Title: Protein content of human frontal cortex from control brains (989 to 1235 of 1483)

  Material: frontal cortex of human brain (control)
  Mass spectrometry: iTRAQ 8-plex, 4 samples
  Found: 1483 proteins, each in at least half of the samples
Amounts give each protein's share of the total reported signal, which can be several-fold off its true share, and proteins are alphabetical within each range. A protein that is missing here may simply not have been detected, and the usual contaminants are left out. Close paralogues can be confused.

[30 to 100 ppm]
  ABHD14B Putative protein-lysine deacylase ABHD14B [Q96IU4]
  ABHD16A Phosphatidylserine lipase ABHD16A [O95870]
  ABI1 Abl interactor 1 [Q8IZP0]
  ABRACL Costars family protein ABRACL [Q9P1F3]
  ACADM Medium-chain specific acyl-CoA dehydrogenase, mitochondrial [P11310]
  ACBD7 Acyl-CoA-binding domain-containing protein 7 [Q8N6N7]
  ACTR3B Actin-related protein 3B [Q9P1U1]
  ACY1 Aminoacylase-1 [Q03154]
  ADAM23 Disintegrin and metalloproteinase domain-containing protein 23 [O75077]
  ADGRL1 Adhesion G protein-coupled receptor L1 [O94910]
  ADK Adenosine kinase [P55263]
  ADSS2 Adenylosuccinate synthetase isozyme 2 [P30520]
  AK2 Adenylate kinase 2, mitochondrial [P54819]
  AKR1C1/AKR1C2/AKR1C3/… Aldo-keto reductase family 1 member C1 [Q04828]
  ALCAM CD166 antigen [Q13740]
  ALDH1A1 Aldehyde dehydrogenase 1A1 [P00352]
  ANP32A/ANP32CP Acidic leucine-rich nuclear phosphoprotein 32 family member A [P39687]
  AP1B1 AP-1 complex subunit beta-1 [Q10567]
  APEH Acylamino-acid-releasing enzyme [P13798]
  APEX1 DNA repair nuclease/redox regulator APEX1 [P27695]
  APPL1 DCC-interacting protein 13-alpha [Q9UKG1]
  ARHGEF7 Rho guanine nucleotide exchange factor 7 [Q14155]
  ARL6IP5 PRA1 family protein 3 [O75915]
  ATAT1 Alpha-tubulin N-acetyltransferase 1 [Q5SQI0]
  ATG3 Ubiquitin-like-conjugating enzyme ATG3 [Q9NT62]
  ATP8A1 Phospholipid-transporting ATPase IA [Q9Y2Q0]
  AUH Methylglutaconyl-CoA hydratase, mitochondrial [Q13825]
  BAG3 BAG family molecular chaperone regulator 3 [O95817]
  BCAS1 Breast carcinoma-amplified sequence 1 [O75363]
  BCL2L13 Bcl-2-like protein 13 [Q9BXK5]
  BGN Biglycan [P21810]
  BPHL Serine hydrolase BPHL [Q86WA6]
  C4B/C4A Complement C4-B [P0C0L5]
  CAB39 Calcium-binding protein 39 [Q9Y376]
  CADM4 Cell adhesion molecule 4 [Q8NFZ8]
  CALU Calumenin [O43852]
  CAMK4 Calcium/calmodulin-dependent protein kinase type IV [Q16566]
  CAMKK2 Calcium/calmodulin-dependent protein kinase kinase 2 [Q96RR4]
  CAPNS1 Calpain small subunit 1 [P04632]
  CDC42BPB Serine/threonine-protein kinase MRCK beta [Q9Y5S2]
  CDH13 Cadherin-13 [P55290]
  CEND1 Cell cycle exit and neuronal differentiation protein 1 [Q8N111]
  CETN2/CETN1 Centrin-2 [P41208]
  CKAP5 Cytoskeleton-associated protein 5 [Q14008]
  CLASP1 CLIP-associating protein 1 [Q7Z460]
  CLASP2 CLIP-associating protein 2 [O75122]
  CLIC4 Chloride intracellular channel protein 4 [Q9Y696]
  CLVS2 Clavesin-2 [Q5SYC1]
  CMBL Carboxymethylenebutenolidase homolog [Q96DG6]
  CNN3 Calponin-3 [Q15417]
  CNTNAP2 Contactin-associated protein-like 2 [Q9UHC6]
  COL6A1 Collagen alpha-1(VI) chain [P12109]
  COMT Catechol O-methyltransferase [P21964]
  COPG1 Coatomer subunit gamma-1 [Q9Y678]
  COPS4 COP9 signalosome complex subunit 4 [Q9BT78]
  COPS5 COP9 signalosome complex subunit 5 [Q92905]
  COPS8 COP9 signalosome complex subunit 8 [Q99627]
  COQ6 Ubiquinone biosynthesis monooxygenase COQ6, mitochondrial [Q9Y2Z9]
  CPNE5 Copine-5 [Q9HCH3]
  CPPED1 Serine/threonine-protein phosphatase CPPED1 [Q9BRF8]
  CRAT Carnitine O-acetyltransferase [P43155]
  CTPS1 CTP synthase 1 [P17812]
  CYC1 Cytochrome c1, heme protein, mitochondrial [P08574]
  CYRIB CYFIP-related Rac1 interactor B [Q9NUQ9]
  DAG1 Dystroglycan 1 [Q14118]
  DCXR L-xylulose reductase [Q7Z4W1]
  DDX1 ATP-dependent RNA helicase DDX1 [Q92499]
  DHX9 ATP-dependent RNA helicase A [Q08211]
  DLGAP1 Disks large-associated protein 1 [O14490]
  DMXL2 DmX-like protein 2 [Q8TDJ6]
  DNAJA2 DnaJ homolog subfamily A member 2 [O60884]
  DNAJB1 DnaJ homolog subfamily B member 1 [P25685]
  DNAJB4 DnaJ homolog subfamily B member 4 [Q9UDY4]
  DNPH1 5-hydroxymethyl-dUMP N-hydrolase [O43598]
  EEA1 Early endosome antigen 1 [Q15075]
  EEF1D Elongation factor 1-delta [P29692]
  EHD2 EH domain-containing protein 2 [Q9NZN4]
  EIF2S1 Eukaryotic translation initiation factor 2 subunit 1 [P05198]
  EIF2S2 Eukaryotic translation initiation factor 2 subunit 2 [P20042]
  EIF3H Eukaryotic translation initiation factor 3 subunit H [O15372]
  EIF3J Eukaryotic translation initiation factor 3 subunit J [O75822]
  EIF5 Eukaryotic translation initiation factor 5 [P55010]
  ELAVL4 ELAV-like protein 4 [P26378]
  EPDR1 Mammalian ependymin-related protein 1 [Q9UM22]
  EPHA4 Ephrin type-A receptor 4 [P54764]
  EPS15L1 Epidermal growth factor receptor substrate 15-like 1 [Q9UBC2]
  FAHD2A/FAHD2B Oxaloacetate tautomerase FAHD2A, mitochondrial [Q96GK7]
  FARP1 FERM, ARHGEF and pleckstrin domain-containing protein 1 [Q9Y4F1]
  FDXR NADPH:adrenodoxin oxidoreductase, mitochondrial [P22570]
  FHIT Bis(5'-adenosyl)-triphosphatase [P49789]
  FKBP15 FK506-binding protein 15 [Q5T1M5]
  FMNL2 Formin-like protein 2 [Q96PY5]
  GCDH Glutaryl-CoA dehydrogenase, mitochondrial [Q92947]
  GCLC Glutamate--cysteine ligase catalytic subunit [P48506]
  GDAP1 Ganglioside-induced differentiation-associated protein 1 [Q8TB36]
  GGA1 ADP-ribosylation factor-binding protein GGA1 [Q9UJY5]
  GIT1 ARF GTPase-activating protein GIT1 [Q9Y2X7]
  GLRX Glutaredoxin-1 [P35754]
  GNA11 Guanine nucleotide-binding protein subunit alpha-11 [P29992]
  GNL1 Guanine nucleotide-binding protein-like 1 [P36915]
  GNPDA1 Glucosamine-6-phosphate deaminase 1 [P46926]
  GPRC5B G-protein coupled receptor family C group 5 member B [Q9NZH0]
  GPRIN1 G protein-regulated inducer of neurite outgrowth 1 [Q7Z2K8]
  GPS1 COP9 signalosome complex subunit 1 [Q13098]
  GPX1 Glutathione peroxidase 1 [P07203]
  GSTT2B/GSTT2 Glutathione S-transferase theta-2B [P0CG30]
  HDGF Hepatoma-derived growth factor [P51858]
  HEBP1 Heme-binding protein 1 [Q9NRV9]
  HIBADH 3-hydroxyisobutyrate dehydrogenase, mitochondrial [P31937]
  HNRNPDL Heterogeneous nuclear ribonucleoprotein D-like [O14979]
  HNRNPUL2 Heterogeneous nuclear ribonucleoprotein U-like protein 2 [Q1KMD3]
  HP1BP3 Heterochromatin protein 1-binding protein 3 [Q5SSJ5]
  HPCAL4 Hippocalcin-like protein 4 [Q9UM19]
  IAH1 Isoamyl acetate-hydrolyzing esterase 1 homolog [Q2TAA2]
  IDH3G Isocitrate dehydrogenase [NAD] subunit gamma, mitochondrial [P51553]
  ISCU Iron-sulfur cluster assembly enzyme ISCU [Q9H1K1]
  ISOC2 Isochorismatase domain-containing protein 2 [Q96AB3]
  ITGAV Integrin alpha-V [P06756]
  ITPKA/ITPKB Inositol-trisphosphate 3-kinase A [P23677]
  KCNAB2 Voltage-gated potassium channel subunit beta-2 [Q13303]
  KCTD12 BTB/POZ domain-containing protein KCTD12 [Q96CX2]
  KIF1A Kinesin-like protein KIF1A [Q12756]
  KIF5C Kinesin heavy chain isoform 5C [O60282]
  KRAS GTPase KRas [P01116]
  KYAT3 Kynurenine--oxoglutarate transaminase 3 [Q6YP21]
  LAMB2 Laminin subunit beta-2 [P55268]
  LINGO1 Leucine-rich repeat and immunoglobulin-like domain-containing nogo receptor-interacting protein 1 [Q96FE5]
  LLGL1 Lethal(2) giant larvae protein homolog 1 [Q15334]
  LRP1 Prolow-density lipoprotein receptor-related protein 1 [Q07954]
  LRRC47 Leucine-rich repeat-containing protein 47 [Q8N1G4]
  MAOA Amine oxidase [flavin-containing] A [P21397]
  MAP1LC3A Microtubule-associated protein 1 light chain 3 alpha [Q9H492]
  MAP2K2 Dual specificity mitogen-activated protein kinase kinase 2 [P36507]
  MAPK10 Mitogen-activated protein kinase 10 [A0A286YFJ4]
  MAT2A S-adenosylmethionine synthase isoform type-2 [P31153]
  MCCC2 Methylcrotonoyl-CoA carboxylase beta chain, mitochondrial [Q9HCC0]
  ME2 NAD-dependent malic enzyme, mitochondrial [P23368]
  MLF2 Myeloid leukemia factor 2 [Q15773]
  MON2 Protein MON2 homolog [Q7Z3U7]
  MTSS2 Protein MTSS 2 [Q765P7]
  MYEF2 Myelin expression factor 2 [Q9P2K5]
  MYLK Myosin light chain kinase, smooth muscle [Q15746]
  NACA Nascent polypeptide-associated complex subunit alpha, muscle-specific form [E9PAV3]
  NAP1L4 Nucleosome assembly protein 1-like 4 [Q99733]
  NARS1 Asparagine--tRNA ligase, cytoplasmic [O43776]
  NCKAP1 Nck-associated protein 1 [Q9Y2A7]
  NCS1 Neuronal calcium sensor 1 [P62166]
  NDUFS6 NADH dehydrogenase [ubiquinone] iron-sulfur protein 6, mitochondrial [O75380]
  NFS1 Cysteine desulfurase [Q9Y697]
  NUCKS1 Nuclear ubiquitous casein and cyclin-dependent kinase substrate 1 [Q9H1E3]
  NUDT5 ADP-sugar pyrophosphatase [Q9UKK9]
  OAT Ornithine aminotransferase, mitochondrial [P04181]
  OGT UDP-N-acetylglucosamine--peptide N-acetylglucosaminyltransferase 110 kDa subunit [O15294]
  OPALIN Opalin [Q96PE5]
  OSTF1 Osteoclast-stimulating factor 1 [Q92882]
  PA2G4 Proliferation-associated protein 2G4 [Q9UQ80]
  PABPC1/PABPC1L Polyadenylate-binding protein 1 [P11940]
  PAFAH1B3 Platelet-activating factor acetylhydrolase IB subunit alpha1 [Q15102]
  PAICS Bifunctional phosphoribosylaminoimidazole carboxylase/phosphoribosylaminoimidazole succinocarboxamide synthetase [P22234]
  PAK3 Serine/threonine-protein kinase PAK 3 [O75914]
  PCCB Propionyl-CoA carboxylase beta chain, mitochondrial [P05166]
  PDCD6 Programmed cell death protein 6 [O75340]
  PDIA4 Protein disulfide-isomerase A4 [P13667]
  PDPK2P/PDPK1 Putative 3-phosphoinositide-dependent protein kinase 2 [Q6A1A2]
  PEPD Xaa-Pro dipeptidase [P12955]
  PFAS Phosphoribosylformylglycinamidine synthase [O15067]
  PI4KA Phosphatidylinositol 4-kinase alpha [P42356]
  PIP4K2A Phosphatidylinositol 5-phosphate 4-kinase type-2 alpha [P48426]
  PLEKHB1 Pleckstrin homology domain-containing family B member 1 [Q9UF11]
  PLXNA1 Plexin-A1 [Q9UIW2]
  PNN Pinin [Q9H307]
  PNP Purine nucleoside phosphorylase [P00491]
  PPFIA4 Liprin-alpha-4 [O75335]
  PPM1A Protein phosphatase 1A [P35813]
  PPP1R12A Protein phosphatase 1 regulatory subunit 12A [O14974]
  PPP1R1B Protein phosphatase 1 regulatory subunit 1B [Q9UD71]
  PRKCE Protein kinase C epsilon type [Q02156]
  PRKRA Interferon-inducible double-stranded RNA-dependent protein kinase activator A [O75569]
  PSMA6 Proteasome subunit alpha type-6 [P60900]
  PSMA7 Proteasome subunit alpha type-7 [O14818]
  PSMB2 Proteasome subunit beta type-2 [P49721]
  PSMB3 Proteasome subunit beta type-3 [P49720]
  PSMC2 26S proteasome regulatory subunit 7 [P35998]
  PSMC4 26S proteasome regulatory subunit 6B [P43686]
  PSMD11 26S proteasome non-ATPase regulatory subunit 11 [O00231]
  PSPC1 Paraspeckle component 1 [Q8WXF1]
  PTGES2 Prostaglandin E synthase 2 [Q9H7Z7]
  PTGR2 Prostaglandin reductase 2 [Q8N8N7]
  PTPRS Receptor-type tyrosine-protein phosphatase S [Q13332]
  QARS1 Glutamine--tRNA ligase [P47897]
  RAB3GAP2 Rab3 GTPase-activating protein non-catalytic subunit [Q9H2M9]
  RAB5B Ras-related protein Rab-5B [P61020]
  RAB8A Ras-related protein Rab-8A [P61006]
  RABL6 Rab-like protein 6 [Q3YEC7]
  RANGAP1 Ran GTPase-activating protein 1 [P46060]
  RBM14 RNA-binding protein 14 [Q96PK6]
  RCN2 Reticulocalbin-2 [Q14257]
  RELCH RAB11-binding protein RELCH [Q9P260]
  RHOT1 Mitochondrial Rho GTPase 1 [Q8IXI2]
  RO60 RNA-binding protein RO60 [P10155]
  RPL11 Large ribosomal subunit protein uL5 [P62913]
  RPL23 Large ribosomal subunit protein uL14 [P62829]
  RPL30 Large ribosomal subunit protein eL30 [P62888]
  RPL8 Large ribosomal subunit protein uL2 [P62917]
  RPS18 Small ribosomal subunit protein uS13 [P62269]
  RPSA Small ribosomal subunit protein uS2 [P08865]
  RSU1 Ras suppressor protein 1 [Q15404]
  RTCA RNA 3'-terminal phosphate cyclase [O00442]
  RUVBL2 RuvB-like 2 [Q9Y230]
  RYR2 Ryanodine receptor 2 [Q92736]
  SCAI Protein SCAI [Q8N9R8]
  SCG2 Secretogranin-2 [P13521]
  SDR39U1 Epimerase family protein SDR39U1 [Q9NRG7]
  SEC14L2 SEC14-like protein 2 [O76054]
  SEPTIN6 Septin-6 [Q14141]
  SET/SETSIP Protein SET [Q01105]
  SEZ6L2 Seizure 6-like protein 2 [Q6UXD5]
  SF3B1 Splicing factor 3B subunit 1 [O75533]
  SGTA Small glutamine-rich tetratricopeptide repeat-containing protein alpha [O43765]
  SH3GL3 Endophilin-A3 [Q99963]
  SLC12A2 Solute carrier family 12 member 2 [P55011]
  SLC44A1 Choline transporter-like protein 1 [Q8WWI5]
  SNRPD3 Small nuclear ribonucleoprotein Sm D3 [P62318]
  SNX1 Sorting nexin-1 [Q13596]
  SNX5 Sorting nexin-5 [Q9Y5X3]
  SORBS2 Sorbin and SH3 domain-containing protein 2 [O94875]
  SPART Spartin [Q8N0X7]
  STK39 STE20/SPS1-related proline-alanine-rich protein kinase [Q9UEW8]
  SYNPO Synaptopodin [Q8N3V7]
  TIMM9 Mitochondrial import inner membrane translocase subunit Tim9 [Q9Y5J7]
  TNC Tenascin [P24821]
  TPD52L1 Tumor protein D53 [Q16890]
  TTC1 Tetratricopeptide repeat protein 1 [Q99614]
  TTC7B Tetratricopeptide repeat protein 7B [Q86TV6]
  TUBB6 Tubulin beta-6 chain [Q9BUF5]
  TXNRD1 Thioredoxin reductase 1, cytoplasmic [Q16881]
  UBE2L3/UBE2L5 Ubiquitin-conjugating enzyme E2 L3 [P68036]
  UBE2V2 Ubiquitin-conjugating enzyme E2 variant 2 [Q15819]
  UPF1 Regulator of nonsense transcripts 1 [Q92900]
  USO1 General vesicular transport factor p115 [O60763]
  VAT1 Synaptic vesicle membrane protein VAT-1 homolog [Q99536]
  VBP1 Prefoldin subunit 3 [P61758]
  VPS45 Vacuolar protein sorting-associated protein 45 [Q9NRW7]
  VPS4B/VPS4A Vacuolar protein sorting-associated protein 4B [O75351]
  VPS51 Vacuolar protein sorting-associated protein 51 homolog [Q9UID3]
  XPO1 Exportin-1 [O14980]
  YKT6 Synaptobrevin homolog YKT6 [O15498]